Bacillus subtilis rpoB (DNA-directed RNA polymerase subunit beta)

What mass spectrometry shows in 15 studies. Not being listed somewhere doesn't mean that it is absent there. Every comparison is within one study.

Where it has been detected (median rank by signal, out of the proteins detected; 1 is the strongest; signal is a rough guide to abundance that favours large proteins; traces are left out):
  pellicle biofilm: no. 21 of 2500 (1 study)
  spores: no. 26 of 1500 (2 studies, 5 to 47)
  cultured cells: no. 50 of 1600 (9 studies, middle half 35 to 110)
  spores and germinating cells: no. 67 of 1500 (1 study)

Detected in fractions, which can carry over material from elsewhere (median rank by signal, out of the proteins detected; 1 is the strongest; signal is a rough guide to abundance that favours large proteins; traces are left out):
  cultured cells, soluble fraction: no. 130 of 1700 (1 study)
  cultured cells, cytosol: no. 110 of 930 (2 studies, 62 to 160)

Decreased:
  3% ethanol (60 min) vs untreated — Bacillus subtilis PY79 wild-type cells — 1.9× (n=3)
  3% ethanol (60 min) vs untreated, in stressosome deletion strain — Bacillus subtilis PY79 cells with clean deletion of rsbRA-rsbS and all other stressosome components — 1.9× (n=3)
  3% ethanol (60 min) vs untreated, in rsbRA/rsbS stop-codon strain — Bacillus subtilis PY79 cells with stop codons in rsbRA and rsbS and deletion of other stressosome components — 1.8× (n=3)
  60 min at 54 °C vs before heat shock, ymcA deletion — Bacillus subtilis cultures grown in LB medium at 37 °C — 1.6× (n=3)
  transition phase vs late exponential phase, ymcA deletion — Bacillus subtilis 168 cells grown in LB — 1.6× (n=4)
  transition phase vs late exponential phase, (p)ppGpp0 mutant — Bacillus subtilis 168 cells grown in LB — 1.6× (n=4)